Proteins crosslinked to poly(A) RNA in isolated mitochondria of human HEK293e cells, with and without UV

Human HEK293e cells were grown with 4-thiouridine, a photoreactive uridine analogue that is built into newly made RNA and lets UV light covalently link RNA to proteins touching it. Mitochondria were purified on a sucrose gradient and then UV-irradiated, or left unirradiated as a control. Poly(A) RNA was captured, and the proteins that came down with it were identified after RNA digestion. Proteins that are stronger in irradiated samples are candidates for direct binding to mitochondrial poly(A) RNA, while background binders appear in both.

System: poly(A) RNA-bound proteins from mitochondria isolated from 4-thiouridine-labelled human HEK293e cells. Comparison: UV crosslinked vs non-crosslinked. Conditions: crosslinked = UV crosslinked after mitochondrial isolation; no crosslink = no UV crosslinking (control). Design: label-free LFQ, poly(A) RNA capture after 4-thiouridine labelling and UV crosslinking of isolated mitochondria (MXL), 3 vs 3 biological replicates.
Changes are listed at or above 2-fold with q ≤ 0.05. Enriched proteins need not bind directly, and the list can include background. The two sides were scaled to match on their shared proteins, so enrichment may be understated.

Of 132 proteins tested, 90 were enriched.

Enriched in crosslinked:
LRPPRC, Leucine-rich PPR motif-containing protein, mitochondrial [P42704]: 37×
POLRMT, DNA-directed RNA polymerase, mitochondrial [O00411]: 14×

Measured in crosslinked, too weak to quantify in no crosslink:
SLIRP, SRA stem-loop-interacting RNA-binding protein, mitochondrial [Q9GZT3]: 3/3 replicates
PTCD3, Small ribosomal subunit protein mS39 [Q96EY7]: 3/3 replicates
PABPC4, Polyadenylate-binding protein 4 [Q13310]: 3/3 replicates
MRPS31, Small ribosomal subunit protein mS31 [Q92665]: 3/3 replicates
HADHA, Trifunctional enzyme subunit alpha, mitochondrial [P40939]: 3/3 replicates
MRPS23, Small ribosomal subunit protein mS23 [Q9Y3D9]: 3/3 replicates
MTHFD1L, Monofunctional C1-tetrahydrofolate synthase, mitochondrial [Q6UB35]: 3/3 replicates
FASTKD5, FAST kinase domain-containing protein 5, mitochondrial [Q7L8L6]: 3/3 replicates
CKAP4, Cytoskeleton-associated protein 4 [Q07065]: 3/3 replicates
LARP4, La-related protein 4 [Q71RC2]: 3/3 replicates
MRPS7, Small ribosomal subunit protein uS7m [Q9Y2R9]: 3/3 replicates
FXR1, RNA-binding protein FXR1 [P51114]: 3/3 replicates
ERAL1, GTPase Era, mitochondrial [O75616]: 3/3 replicates
MRPL15, Large ribosomal subunit protein uL15m [Q9P015]: 3/3 replicates
RPL3, Large ribosomal subunit protein uL3 [P39023]: 3/3 replicates
PRKAR2A, cAMP-dependent protein kinase type II-alpha regulatory subunit [P13861]: 3/3 replicates
MRPL3, Large ribosomal subunit protein uL3m [P09001]: 3/3 replicates
DAP3, Small ribosomal subunit protein mS29 [P51398]: 3/3 replicates
YARS2, Tyrosine--tRNA ligase, mitochondrial [Q9Y2Z4]: 3/3 replicates
MRPS28, Small ribosomal subunit protein bS1m [Q9Y2Q9]: 3/3 replicates
MRPS2, Small ribosomal subunit protein uS2m [Q9Y399]: 3/3 replicates
RPS10, Small ribosomal subunit protein eS10 [P46783]: 3/3 replicates
MRPS35, Small ribosomal subunit protein mS35 [P82673]: 3/3 replicates
RPUSD4, Pseudouridylate synthase RPUSD4, mitochondrial [Q96CM3]: 3/3 replicates
HNRNPC/HNRNPCL4/HNRNPCL1/…, Heterogeneous nuclear ribonucleoproteins C1/C2 [P07910]: 3/3 replicates
SND1, Staphylococcal nuclease domain-containing protein 1 [Q7KZF4]: 3/3 replicates
RPS2, Small ribosomal subunit protein uS5 [P15880]: 3/3 replicates
RPL11, Large ribosomal subunit protein uL5 [P62913]: 3/3 replicates
RPL17, Large ribosomal subunit protein uL22 [P18621]: 3/3 replicates
MRPL22, Large ribosomal subunit protein uL22m [Q9NWU5]: 3/3 replicates
ETFB, Electron transfer flavoprotein subunit beta [P38117]: 3/3 replicates
CSDE1, Cold shock domain-containing protein E1 [O75534]: 3/3 replicates
RPL31, Large ribosomal subunit protein eL31 [P62899]: 3/3 replicates
MCAT, Malonyl-CoA-acyl carrier protein transacylase, mitochondrial [Q8IVS2]: 3/3 replicates
TFB1M, Dimethyladenosine transferase 1, mitochondrial [Q8WVM0]: 3/3 replicates
LSM6, U6 snRNA-associated Sm-like protein LSm6 [P62312]: 3/3 replicates
RPL10, Large ribosomal subunit protein uL16 [P27635]: 3/3 replicates
TRUB2, Pseudouridylate synthase TRUB2, mitochondrial [O95900]: 3/3 replicates
TACO1, Translational activator of cytochrome c oxidase 1 [Q9BSH4]: 3/3 replicates
MRPL19, Large ribosomal subunit protein bL19m [P49406]: 3/3 replicates
MRPL45, Large ribosomal subunit protein mL45 [Q9BRJ2]: 3/3 replicates
ACAT1, Acetyl-CoA acetyltransferase, mitochondrial [P24752]: 3/3 replicates
MRPS26, Small ribosomal subunit protein mS26 [Q9BYN8]: 3/3 replicates
PNPT1, Polyribonucleotide nucleotidyltransferase 1, mitochondrial [Q8TCS8]: 3/3 replicates
MRPL13, Large ribosomal subunit protein uL13m [Q9BYD1]: 3/3 replicates
MRPL37, Large ribosomal subunit protein mL37 [Q9BZE1]: 3/3 replicates
MRPL44, Large ribosomal subunit protein mL44 [Q9H9J2]: 3/3 replicates
MRPS34, Small ribosomal subunit protein mS34 [P82930]: 3/3 replicates
MRPL1, Large ribosomal subunit protein uL1m [Q9BYD6]: 3/3 replicates
HNRNPA2B1, Heterogeneous nuclear ribonucleoproteins A2/B1 [P22626]: 3/3 replicates
TIMM44, Mitochondrial import inner membrane translocase subunit TIM44 [O43615]: 3/3 replicates
MRPS25, Small ribosomal subunit protein mS25 [P82663]: 3/3 replicates
HSDL2, Hydroxysteroid dehydrogenase-like protein 2 [Q6YN16]: 3/3 replicates
GOT2, Aspartate aminotransferase, mitochondrial [P00505]: 3/3 replicates
NOA1, Nitric oxide-associated protein 1 [Q8NC60]: 3/3 replicates
HNRNPM, Heterogeneous nuclear ribonucleoprotein M [P52272]: 3/3 replicates
RPS23, Small ribosomal subunit protein uS12 [P62266]: 3/3 replicates
MRPL17, Large ribosomal subunit protein bL17m [Q9NRX2]: 3/3 replicates
FMR1, Fragile X messenger ribonucleoprotein 1 [Q06787]: 3/3 replicates
ELAVL1, ELAV-like protein 1 [Q15717]: 3/3 replicates
RPL22, Large ribosomal subunit protein eL22 [P35268]: 3/3 replicates
PGAM5, Serine/threonine-protein phosphatase PGAM5, mitochondrial [Q96HS1]: 3/3 replicates
MRPS27, Small ribosomal subunit protein mS27 [Q92552]: 3/3 replicates
RPL36A/RPL36AL, Large ribosomal subunit protein eL42 [P83881]: 3/3 replicates
MRPL23, Large ribosomal subunit protein uL23m [Q16540]: 3/3 replicates
RPUSD3, Mitochondrial mRNA pseudouridine synthase RPUSD3 [Q6P087]: 3/3 replicates
PPIF, Peptidyl-prolyl cis-trans isomerase F, mitochondrial [P30405]: 3/3 replicates
MRPL14, Large ribosomal subunit protein uL14m [Q6P1L8]: 3/3 replicates
MRPL47, Large ribosomal subunit protein uL29m [Q9HD33]: 3/3 replicates
GLUD1/GLUD2, Glutamate dehydrogenase 1, mitochondrial [P00367]: 3/3 replicates
PURB, Transcriptional regulator protein Pur-beta [Q96QR8]: 3/3 replicates
MRPS11, Small ribosomal subunit protein uS11m [P82912]: 3/3 replicates
RPS7, Small ribosomal subunit protein eS7 [P62081]: 3/3 replicates
GUF1, Translation factor GUF1, mitochondrial [Q8N442]: 3/3 replicates
HNRNPK, Heterogeneous nuclear ribonucleoprotein K [P61978]: 3/3 replicates
MRPL41, Large ribosomal subunit protein mL41 [Q8IXM3]: 3/3 replicates
MRPL57, Large ribosomal subunit protein mL63 [Q9BQC6]: 3/3 replicates
CLPX, ATP-dependent clpX-like chaperone, mitochondrial [O76031]: 3/3 replicates
PUS1, Pseudouridylate synthase 1 homolog [Q9Y606]: 3/3 replicates
PMPCA, Mitochondrial-processing peptidase subunit alpha [Q10713]: 3/3 replicates
ME2, NAD-dependent malic enzyme, mitochondrial [P23368]: 3/3 replicates
PMPCB, Mitochondrial-processing peptidase subunit beta [O75439]: 3/3 replicates
RPL21, Large ribosomal subunit protein eL21 [P46778]: 3/3 replicates
MRPL11, Large ribosomal subunit protein uL11m [Q9Y3B7]: 3/3 replicates
YBX3, Y-box-binding protein 3 [P16989]: 3/3 replicates
MRPS15, Small ribosomal subunit protein uS15m [P82914]: 3/3 replicates
MRPL10, Large ribosomal subunit protein uL10m [Q7Z7H8]: 3/3 replicates
ACO2, Aconitate hydratase, mitochondrial [Q99798]: 3/3 replicates

The strongest enrichment is of known mitochondrial RNA-handling proteins: LRPPRC, its partner SLIRP, the mitochondrial RNA polymerase POLRMT, FASTKD5, ERAL1 and PTCD3, and several small mitoribosomal subunit proteins. Some abundant matrix enzymes such as HADHA and PMPCB are also enriched and may be crosslinked by proximity, not by specific RNA binding. Cytosolic RNA-binding proteins such as PABPC4, FXR1 and LARP4 show that the purified mitochondria still carry some material from outside the organelle.